## Dmel\CG18004 AT13868p, Drosophila melanogaster [A1Z8D4]

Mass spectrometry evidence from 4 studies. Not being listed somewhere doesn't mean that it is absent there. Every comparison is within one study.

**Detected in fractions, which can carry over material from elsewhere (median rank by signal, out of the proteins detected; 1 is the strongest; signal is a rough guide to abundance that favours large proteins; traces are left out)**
Kc167 cells, nucleus | no. 220 of 3600 (1 study)

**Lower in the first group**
Fl(2)d knockdown vs lacZ control knockdown, in Drosophila S2R+ cells: quantified only in lacZ control (n=4)

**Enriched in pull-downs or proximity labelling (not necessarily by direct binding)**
meta-loop anchor L34_A39 DNA vs control DNA pull-down, in DNA pull-downs of in vitro assembled chromatin from Drosophila melanogaster embryo extract incubated with adult head nuclear extract: 2.3x (n=3)
meta-loop anchor L24_A28 DNA vs control DNA pull-down, in DNA pull-downs of in vitro assembled chromatin from Drosophila melanogaster embryo extract incubated with adult head nuclear extract: 2.3x (n=3)
meta-loop anchor L24_A32 DNA vs control DNA pull-down, in DNA pull-downs of in vitro assembled chromatin from Drosophila melanogaster embryo extract incubated with adult head nuclear extract: 2x (n=3)
hangover-FLAG anti-FLAG IP vs untagged control anti-FLAG IP, in nuclear extracts of Drosophila S2 cells: quantified only in hangover-FLAG IP (n=3)
hangover-GFP anti-GFP IP vs untagged control anti-GFP IP, in nuclear extracts of Drosophila S2 cells: quantified only in hangover-GFP IP (n=3)